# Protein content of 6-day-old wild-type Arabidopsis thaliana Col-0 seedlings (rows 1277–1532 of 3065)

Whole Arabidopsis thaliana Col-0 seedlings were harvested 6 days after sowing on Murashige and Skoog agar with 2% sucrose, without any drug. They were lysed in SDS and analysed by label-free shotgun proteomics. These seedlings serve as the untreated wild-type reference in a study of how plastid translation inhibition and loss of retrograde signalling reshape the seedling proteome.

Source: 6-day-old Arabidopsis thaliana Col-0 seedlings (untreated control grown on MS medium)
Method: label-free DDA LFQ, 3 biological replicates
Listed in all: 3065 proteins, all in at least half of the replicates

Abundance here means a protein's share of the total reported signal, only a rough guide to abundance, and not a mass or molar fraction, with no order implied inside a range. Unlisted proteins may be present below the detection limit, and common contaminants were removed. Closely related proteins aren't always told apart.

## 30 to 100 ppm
4-coumarate--CoA ligase 1 (4CL1); ABC transporter I family member 6, chloroplastic (ABCI6); Protein ABCI7, chloroplastic (ABCI7); Iron-sulfur cluster assembly SufBD family protein ABCI8, chloroplastic (ABCI8); Calcium-transporting ATPase 8, plasma membrane-type (ACA8); Actin-depolymerizing factor 3 (ADF3); Mitochondrial adenine nucleotide transporter ADNT1 (ADNT1); ATPase 11, plasma membrane-type (AHA11/AHA4); AIG2-like protein B (AIG2LB); Aluminum induced protein with YGL and LRDR motifs (AILP1); Aldo-keto reductase family 4 member C10 (AKR4C10); Inner membrane protein ALBINO3, chloroplastic (ALB3); Aminoaldehyde dehydrogenase ALDH10A9, peroxisomal (ALDH10A9); Methylmalonate-semialdehyde dehydrogenase [acylating], mitochondrial (ALDH6B2).
AP-2 complex subunit alpha-2 (ALPHAC-AD); THO complex subunit 4B (ALY2); Alpha-amylase 3, chloroplastic (AMY3); Allene oxide cyclase 4, chloroplastic (AOC4); Aminopeptidase P1 (APP1); L-ascorbate peroxidase T, chloroplastic (APXT); Acireductone dioxygenase 3 (ARD3); ADP-ribosylation factor-like protein 8a (ARL8A); Pentatricopeptide repeat-containing protein At1g02150 (At1g02150); 3-hydroxyisobutyryl-CoA hydrolase-like protein 5 (At1g06550); Lactoylglutathione lyase (At1g08110); At1g10590/F20B24_1 (At1g10590); NAD(P)-linked oxidoreductase superfamily protein (At1g14345); Peptidyl-prolyl cis-trans isomerase (At1g26550).
Glycine-rich protein (At1g27090); GDSL esterase/lipase At1g29660 (At1g29660); AP-4 complex subunit epsilon (At1g31730); Serine-threonine kinase receptor-associated protein (At1g52730); Molybdate-anion transporter (At1g64650); NADH dehydrogenase [ubiquinone] iron-sulfur protein 8-A, mitochondrial (At1g79010); Elongation factor 1-delta 2 (At2g18110); Clathrin light chain 1 (At2g20760); Histone H1.2 (At2g30620); Expressed protein (At2g30930); phosphoribosylaminoimidazole carboxylase (At2g37690); Ribosomal RNA small subunit methyltransferase G (At2g45990); Putative H/ACA ribonucleoprotein complex subunit 1-like protein 1 (At3g03920); Aldose 1-epimerase (At3g17940).
AT3g18860/MCB22_3 (At3g18860); Probable methyltransferase PMT1 (At3g23300/At4g14360); Alpha-mannosidase At3g26720 (At3g26720); UPF0496 protein At3g28300 (At3g28300/At3g28290); Plant/protein (At3g61870); Protein WHAT'S THIS FACTOR 1 homolog, chloroplastic (At4g01037); Coatomer subunit zeta-3 (At4g08520); 3-hydroxyisobutyryl-CoA hydrolase-like protein 3, mitochondrial (At4g13360); Probable glucan endo-1,3-beta-glucosidase At4g16260 (At4g16260); Acetylornithine deacetylase (At4g17830); Probable methyltransferase PMT14 (At4g18030); At4g18810 (At4g18810); SAP domain-containing protein (At4g39680); Translation factor GUF1 homolog, chloroplastic (At5g08650).
NADH dehydrogenase [ubiquinone] iron-sulfur protein 7, mitochondrial (At5g11770); Rhodanese-like/PpiC domain-containing protein 12, chloroplastic (At5g19370); Probable mitochondrial saccharopine dehydrogenase-like oxidoreductase At5g39410 (At5g39410); Eukaryotic translation initiation factor 3 subunit D (At5g44320); NADH dehydrogenase [ubiquinone] 1 alpha subcomplex subunit 2 (At5g47890); Uncharacterized protein At5g48480 (At5g48480); Probable bifunctional methylthioribulose-1-phosphate dehydratase/enolase-phosphatase E1 (At5g53850); AT5G66420 protein (At5g66420); AT0ZI1 protein (ATOZI1); Probable pterin-4-alpha-carbinolamine dehydratase, chloroplastic (ATP1); AT3g53990 (ATUSP); phosphoenolpyruvate carboxylase (AXX17_At3g15580); Sucrose synthase (AXX17_At5g20770); Peptidase S9 prolyl oligopeptidase catalytic domain-containing protein (AXX17_At5g33550).
Metal-dependent protein hydrolase (AXX17_At5g39780); Auxin transport protein BIG (BIG); Brefeldin A-inhibited guanine nucleotide-exchange protein 3 (BIG3); Heat shock 70 kDa protein BIP1 (BIP1); Basic transcription factor 3 (BTF3); Beta-D-xylosidase 4 (BXL4); Signal recognition particle 43 kDa protein, chloroplastic (CAO); T-complex protein 1 subunit zeta 2 (CCT6B); Chlorophyll synthase, chloroplastic (CHLG); Magnesium-chelatase subunit ChlI-2, chloroplastic (CHLI2); NADH dehydrogenase [ubiquinone] 1 beta subcomplex subunit 9 (CIB22); Chloride channel protein CLC-a (CLC-A); 110 kDa U5 small nuclear ribonucleoprotein component CLO (CLO); ATP-dependent Clp protease proteolytic subunit-related protein 2, chloroplastic (CLPR2).
Probable calcium-binding protein CML27 (CML27); RNA-binding protein CP31B, chloroplastic (CP31B); Cell division protein FtsY homolog, chloroplastic (CPFTSY); Protein CHLORORESPIRATORY REDUCTION 41, chloroplastic (CRR41); Citrate synthase 3, peroxisomal (CSY3); Protein CURVATURE THYLAKOID 1C, chloroplastic (CURT1C); Cyanate hydratase (CYN); Probable cytosolic oligopeptidase A (CYOP); Allene oxide synthase, chloroplastic (CYP74A); Cysteine proteinase inhibitor 1 (CYS1); Cysteine proteinase inhibitor 6 (CYS6); Bifunctional L-3-cyanoalanine synthase/cysteine synthase D2 (CYSD2); D-amino-acid transaminase, chloroplastic (DAAT); 4-hydroxy-tetrahydrodipicolinate reductase 1, chloroplastic (DAPB1).
Protein DNA-DAMAGE INDUCIBLE 1 (DDI1); Protein DJ-1 homolog B (DJ1B); Dynamin-related protein 3A (DRP3A); 1-deoxy-D-xylulose-5-phosphate synthase, chloroplastic (DXS); Eukaryotic translation initiation factor 4B2 (EIF4B2); Threonine--tRNA ligase, chloroplastic/mitochondrial 2 (EMB2761); Dehydrin ERD10 (ERD10); Expansin-A1 (EXPA1); Furry (F13G24.260); AT4g21580/F18E5_200 (F18E5.200); F18L15.150; F6D8.27 protein (F6D8.27); Fatty-acid-binding protein 1 (FAP1); Ferritin-4, chloroplastic (FER4).
Fes1A (FES1A); Peptidyl-prolyl cis-trans isomerase FKBP15-2 (FKBP15-2); Peptidyl-prolyl cis-trans isomerase FKBP16-3, chloroplastic (FKBP16-3); Peptidyl-prolyl cis-trans isomerase FKBP16-4, chloroplastic (FKBP16-4); Fasciclin-like arabinogalactan protein 9 (FLA9); NADH dehydrogenase [ubiquinone] iron-sulfur protein 4, mitochondrial (FRO1); Superoxide dismutase [Fe] 2, chloroplastic (FSD2); ATP-dependent zinc metalloprotease FTSH 8, chloroplastic (FTSH8); Glucose-6-phosphate 1-dehydrogenase 5, cytoplasmic (G6PD5); Glutamate decarboxylase 1 (GAD1); Gibberellin-regulated protein 1 (GASA1); Glutamyl-tRNA(Gln) amidotransferase subunit B, chloroplastic/mitochondrial (GATB); Granule-bound starch synthase 1, chloroplastic/amyloplastic (GBSS1); Putative GDP-L-fucose synthase 2 (GER2).
Heterodimeric geranylgeranyl pyrophosphate synthase large subunit 1, chloroplastic (GGPPS1); Germin-like protein subfamily 2 member 1 (GLP4); DNA gyrase subunit A, chloroplastic/mitochondrial (GYRA); Zinc finger BED domain-containing protein DAYSLEEPER (HAT); Protein HHL1, chloroplastic (HHL1); Adenylylsulfatase HINT1 (HINT1); ATP phosphoribosyltransferase 2, chloroplastic (HISN1B); Histidinol dehydrogenase, chloroplastic (HISN8); Heme oxygenase 1, chloroplastic (HO1); Leucine-rich repeat receptor protein kinase HPCA1 (HPCA1); Stress-response A/B barrel domain-containing protein HS1 (HS1); Heat shock 70 kDa protein 17 (HSP70-17/OFUT29); Heat shock protein 90-1 (HSP90-1); 3-isopropylmalate dehydrogenase 3, chloroplastic (IMDH3).
Importin subunit alpha-1 (IMPA1); Importin subunit alpha-4 (IMPA4); Alba DNA/RNA-binding protein (IRP5); 2-C-methyl-D-erythritol 2,4-cyclodiphosphate synthase, chloroplastic (ISPF); 3-oxoacyl-[acyl-carrier-protein] synthase II, chloroplastic (KAS2); K(+) efflux antiporter 2, chloroplastic (KEA2); Stress-induced protein KIN2 (KIN2); 65-kDa microtubule-associated protein 1 (MAP65-1); Methyl-CpG-binding domain-containing protein 10 (MBD10); At5g54760 (MBG8.2); Multiple organellar RNA editing factor 8, chloroplastic/mitochondrial (MORF8); Protein MAINTENANCE OF PSII UNDER HIGH LIGHT 1 (MPH1); Nuclear transport factor 2 (NTF2) family protein with RNA binding (RRM-RBD-RNP motifs) domain-containing protein (MRH10.6); Peptide methionine sulfoxide reductase B2, chloroplastic (MSRB2).
GDP-mannose 4,6 dehydratase 2 (MUR1); Diphosphomevalonate decarboxylase MVD1, peroxisomal (MVD1); Acetylglutamate kinase, chloroplastic (NAGK); NADH-ubiquinone oxidoreductase chain 1 (ND1); NADH-ubiquinone oxidoreductase chain 2 (ND2); NAD(P)H-quinone oxidoreductase subunit H, chloroplastic (ndhH); Omega-amidase, chloroplastic (NLP3); DNA-directed RNA polymerase I subunit 2 (NRPA2); Nuclear transport factor 2 (NTF2); Oil body-associated protein 1A (OBAP1A); Outer envelope pore protein 37, chloroplastic (OEP37); Delta-1-pyrroline-5-carboxylate synthase B (P5CSB); Pentatricopeptide repeat-containing protein At4g16390, chloroplastic (P67); Pectin acetylesterase 11 (PAE11).
Vicilin-like seed storage protein At3g22640 (PAP85); Glutathione gamma-glutamylcysteinyltransferase 1 (PCS1); Protein disulfide-isomerase 2-3 (PDIL2-3); 15-cis-phytoene desaturase, chloroplastic/chromoplastic (PDS); Peroxidase 2 (PER2/PER1); Peroxidase 21 (PER21); Peroxidase 30 (PER30); Peroxidase 31 (PER31); Prohibitin-1, mitochondrial (PHB1); Peroxisomal and mitochondrial division factor 2 (PMD2); Probable pectinesterase/pectinesterase inhibitor 44 (PME44); Serine/threonine-protein phosphatase PP2A-4 catalytic subunit (PP2A4); PsbP domain-containing protein 6, chloroplastic (PPD6); PsbP-like protein 1, chloroplastic (PPL1).
Phosphoenolpyruvate/phosphate translocator 1, chloroplastic (PPT1); Phosphoserine aminotransferase 2, chloroplastic (PSAT2); Photosystem II reaction center PSB28 protein, chloroplastic (PSB28); Pentatricopeptide repeat-containing protein At1g74850, chloroplastic (PTAC2); Dihydroorotase, mitochondrial (PYR4); Cytochrome b-c1 complex subunit 9, mitochondrial (QCR9); Polyadenylate-binding protein RBP45B (RBP45B); Adenine nucleotide alpha hydrolases-like superfamily protein (RD2); Probable cysteine protease RD21B (RD21B); Probable galactinol--sucrose galactosyltransferase 6 (RFS6); Probable UDP-arabinopyranose mutase 5 (RGP5); DEAD-box ATP-dependent RNA helicase 11 (RH11); Trifunctional UDP-glucose 4,6-dehydratase/UDP-4-keto-6-deoxy-D-glucose 3,5-epimerase/UDP-4-keto-L-rhamnose-reductase RHM2 (RHM2); Rho-N domain-containing protein 1, chloroplastic (RHON1).
Large ribosomal subunit protein uL16x (RPL10C); Large ribosomal subunit protein eL18y (RPL18B); Large ribosomal subunit protein eL36z (RPL36A); Large ribosomal subunit protein uL30w (RPL7D); DNA-directed RNA polymerase subunit beta'' (rpoC2); Large ribosomal subunit protein P1w (RPP1A); Large ribosomal subunit protein P3y (RPP3B); Small ribosomal subunit protein uS14c (rps14); Small ribosomal subunit protein bTHXc (RPS31); Small ribosomal subunit protein eS7y (RPS7B); Serine/arginine-rich splicing factor RSZ22 (RSZ22); Stearoyl-[acyl-carrier-protein] 9-desaturase 6, chloroplastic (S-ACP-DES6); S-adenosylmethionine carrier 1, chloroplastic/mitochondrial (SAMC1); Selenium-binding protein 2 (SBP2).
Serine carboxypeptidase-like 25 (SCPL25); Succinate dehydrogenase [ubiquinone] iron-sulfur subunit 1, mitochondrial (SDH2-1); Succinate dehydrogenase subunit 5, mitochondrial (SDH5); Succinate dehydrogenase subunit 6, mitochondrial (SDH6); Protein transport protein SEC23 F (SEC23F); Protein transport protein SEC24 A (SEC24A); Serine hydroxymethyltransferase 2, mitochondrial (SHM2); Protein SUPPRESSOR OF K(+) TRANSPORT GROWTH DEFECT 1 (SKD1); SKP1-like protein 1A (SKP1A); At4g22010 (SKS4); Monocopper oxidase-like protein SKU5 (SKU5); SPFH/Band 7/PHB domain-containing membrane-associated protein family (SLP1); Small nuclear ribonucleoprotein SmD3b (SMD3B); Cycloartenol-C-24-methyltransferase (SMT1).
Cytosolic sulfotransferase 16 (SOT16); Spermidine synthase 2 (SPDSYN2); Sucrose-phosphate synthase 1 (SPS1); Signal recognition particle subunit SRP54 3 (SRP-54C); Protein STRICTOSIDINE SYNTHASE-LIKE 8 (SSL8); SufE-like protein 1, chloroplastic/mitochondrial (SUFE1); Small ubiquitin-related modifier 1 (SUMO1); T20H2.2 protein (T20H2.2); AT3G48140 protein (T24C20_20); GroES-like zinc-binding alcohol dehydrogenase family protein (T5P19_110); Protein TRIGALACTOSYLDIACYLGLYCEROL 2, chloroplastic (TGD2); Myrosinase 4 (TGG4); Protein TIC 22, chloroplastic (TIC22); Mitochondrial import receptor subunit TOM9-2 (TOM9-2).
Probable alpha,alpha-trehalose-phosphate synthase [UDP-forming] 7 (TPS7); Tryptophan synthase alpha chain, chloroplastic (TSA1); tryptophan synthase (TSBTYPE2); U2 small nuclear ribonucleoprotein A' (U2A'); Ubiquitin-conjugating enzyme E2 10 (UBC10/UBC9/UBC8); Cytochrome b-c1 complex subunit 8-1, mitochondrial (UCRQ-1/UCRQ-2); Cytochrome b-c1 complex subunit 10, mitochondrial (UCRY); UDP-glucose 6-dehydrogenase 3 (UGD3); UDP-glucose 6-dehydrogenase 4 (UGD4); Flavonol-3-O-rhamnosyltransferase (UGT78D1); Flavonol 3-O-glucosyltransferase (UGT78D2); UDP-glycosyltransferase 85A2 (UGT85A2); Vesicle-associated membrane protein 721 (VAMP721); Vacuolar sorting protein 18 (VPS18).
Vacuolar-sorting receptor 4 (VSR4); Inositol-phosphate phosphatase (VTC4); Single-stranded DNA-binding protein WHY1, chloroplastic (WHY1); Xylulose kinase 2 (XK2).